## Splicing factor U2AF 65 kDa subunit (uaf-1), Caenorhabditis elegans

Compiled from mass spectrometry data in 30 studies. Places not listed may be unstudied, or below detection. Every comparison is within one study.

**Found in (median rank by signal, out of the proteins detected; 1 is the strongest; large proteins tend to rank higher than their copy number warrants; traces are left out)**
- gonad: #530 of 2500 (1 study)
- whole body: #850 of 5100 (8 studies, middle half 650 to 1400)
- embryo: #610 of 1900 (1 study)
- whole animal: #950 of 4300 (5 studies, 380 to 1400)
- young adult: #1000 of 4900 (3 studies, 690 to 1700)
- whole organism: #1000 of 3800 (7 studies, 420 to 1900)
- dauer larva: #970 of 3100 (1 study)
- larva: #1100 of 3300 (1 study)
- gravid adult: #1200 of 3400 (1 study)
- L4 larva: #1400 of 3800 (2 studies, 1100 to 1600)
- intestine: #1100 of 2100 (1 study)
- adult worm: #1300 of 2100 (1 study)

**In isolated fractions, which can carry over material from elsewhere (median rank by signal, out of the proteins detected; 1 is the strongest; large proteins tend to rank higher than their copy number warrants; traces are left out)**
- whole-animal lysate, soluble fraction: #1000 of 4000 (1 study)
- L4 larva, mitochondria: #1700 of 5900 (1 study)

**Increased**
- whole 4-day-old adult Caenorhabditis elegans EG1285 unc-47p::GFP GABAergic reporter worms; 200 µg/mL silica nanoparticles vs water mock control: 1.6× (n=6)

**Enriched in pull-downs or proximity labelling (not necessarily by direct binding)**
- GFP-Trap pull-downs from Caenorhabditis elegans; GCN-1 pull-down vs N2 control: 2.4× (n=3)
- streptavidin pull-downs from Caenorhabditis elegans worms; UFD-3 TurboID pull-down vs no TurboID control: 5.9× (n=3)
- oligo(dT) pull-downs from young adult wild-type Caenorhabditis elegans worms; UV-crosslinked vs non-crosslinked oligo(dT) capture, wild type: 41× (n=2)
- oligo(dT) pull-downs from young adult vhl-1(ok161) mutant Caenorhabditis elegans worms; UV-crosslinked vs non-crosslinked oligo(dT) capture, vhl-1(ok161) mutant: 13× (n=2)

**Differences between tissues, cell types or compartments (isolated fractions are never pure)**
- Caenorhabditis elegans; gonad vs intestine, single-worm tissue: 3.7× higher (n=6)
- Caenorhabditis elegans; gonad vs intestine, tissue pooled from five worms: 2× higher (n=4)
- Caenorhabditis elegans; gonad vs intestine: 6.3× higher (n=3)